Escherichia coli accC (Biotin carboxylase) [P24182]

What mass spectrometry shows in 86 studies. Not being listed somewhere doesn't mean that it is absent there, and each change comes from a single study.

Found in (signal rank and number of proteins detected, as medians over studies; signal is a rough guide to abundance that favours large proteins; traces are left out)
• biofilm (Proteus mirabilis with Escherichia coli); no. 120 of 5300 (1 study)
• cultured cells (Escherichia coli with Escherichia virus T7); no. 120 of 2700 (1 study)
• biofilm (Proteus mirabilis with Escherichia coli with Enterococcus faecalis); no. 170 of 5700 (1 study)
• adhered cells; no. 140 of 1000 (1 study)
• cultured cells (Escherichia coli with Piromyces finnis); no. 190 of 1600 (1 study)
• cultured cells (Escherichia coli with Eggerthella lenta); no. 180 of 1300 (1 study)
• cultured cells; no. 210 of 1600 (69 studies, middle half 160 to 310)
• biofilm; no. 290 of 2100 (2 studies, 260 to 320)
• cultured cells (Escherichia coli with Escherichia phage hildybeyeler); no. 340 of 2400 (1 study)
• bdelloplasts (Escherichia coli with Bdellovibrio bacteriovorus); no. 330 of 670 (1 study)
• SNU-C5 cells (Homo sapiens with Escherichia coli); no. 3400 of 9100 (1 study)

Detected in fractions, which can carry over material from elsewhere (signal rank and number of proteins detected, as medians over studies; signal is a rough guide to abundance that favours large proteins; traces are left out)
• cultured cells, membrane vesicles, gradient fraction 8; no. 50 of 2000 (1 study)
• cultured cells, membrane vesicles; no. 55 of 1500 (1 study)
• cultured cells, membrane vesicles, gradient fraction 10; no. 70 of 1100 (1 study)
• cultured cells, membrane vesicles, gradient fraction 7; no. 94 of 2000 (1 study)
• cultured cells, membrane vesicles, gradient fraction 11; no. 120 of 1900 (1 study)
• cultured cells, membranes; no. 140 of 2000 (1 study)
• cultured cells, Tris-soluble fraction; no. 100 of 830 (1 study)
• cultured cells, membrane vesicles, gradient fraction 6; no. 170 of 2000 (1 study)
• cultured cells, 30S ribosomal particles; no. 130 of 1000 (1 study)
• cultured cells, 50S ribosomal particles; no. 140 of 860 (1 study)
• cultured cells, 20S particles; no. 170 of 1100 (1 study)
• cultured cells, membrane vesicles, gradient fraction 5; no. 230 of 2000 (1 study)
• cultured cells, membrane vesicles, gradient fraction 3; no. 240 of 1600 (1 study)
• cultured cells, inclusion bodies; no. 200 of 1100 (1 study)
• cultured cells, membrane vesicles, gradient fraction 4; no. 270 of 2000 (1 study)
• colony biofilm, outer membrane and extracellular matrix; no. 160 of 610 (1 study)
• cultured cells, ribosomes; no. 170 of 660 (1 study)
• culture medium (Escherichia phage lambda with Escherichia coli); no. 280 of 1500 (1 study)
• cultured cells, soluble fraction; no. 330 of 2100 (1 study)
• cultured cells, Tris/SDS-soluble fraction; no. 190 of 650 (1 study)
• cultured cells, OOPS interphase; no. 250 of 1100 (1 study)
• cultured cells, 40S particles; no. 250 of 1000 (1 study)
• cultured cells, insoluble fraction; no. 380 of 1900 (3 studies, 90 to 640)
• cultured cells, soluble high molecular weight fraction; no. 380 of 1800 (1 study)
• cultured cells, protein aggregates; no. 620 of 2400 (1 study)

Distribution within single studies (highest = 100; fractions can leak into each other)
• fractions of cultured cells: membrane vesicles, gradient fraction 8 100, membrane vesicles 97, membrane vesicles, gradient fraction 10 72, membrane vesicles, gradient fraction 7 70, down to membrane vesicles, gradient fraction 3 39
• fractions of cultured cells: Tris-soluble fraction 100, Tris/SDS-soluble fraction 86, Tris/Triton X-100-soluble fraction 40

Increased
• Escherichia coli K-12 cells growing in LB; 45 min outgrowth vs stationary phase (0 min): 2.2× (n=2)
• Escherichia coli K-12 cells growing in LB; 90 min outgrowth vs stationary phase (0 min): 4.2× (n=2)
• Escherichia coli cells grown in M9 minimal medium; glucose plus casamino acids vs glucose only, strain LY177: 1.8× (n=3)
• human SNU-C5 colorectal cancer cells; EPEC-0 infection (2 h) vs uninfected: 12× (n=2)
• human SNU-C5 colorectal cancer cells; EPEC-2 infection (2 h) vs uninfected: 49× (n=2)
• human SNU-C5 colorectal cancer cells; EPEC-1 TirAA infection (2 h) vs uninfected: 71× (n=2)

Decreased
• Escherichia coli K-12 DH5α cells grown in M9LB medium; early stationary phase vs exponential phase: 1.5× (n=3)
• OOPS interphase (protein-RNA adducts) from UV-cross-linked Escherichia coli K-12 DH5α cells grown in M9LB medium; exponential phase vs lag phase: 1.3× (n=3)

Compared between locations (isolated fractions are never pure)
• Escherichia coli K-12 MG1655 cells grown in LB to early stationary phase; Tris/Triton X-100-soluble fraction vs Tris-soluble fraction: 1.8× lower (n=3)
• Escherichia coli cultured cells; outer membrane vesicles vs parent whole bacteria: 6.1× higher (n=3)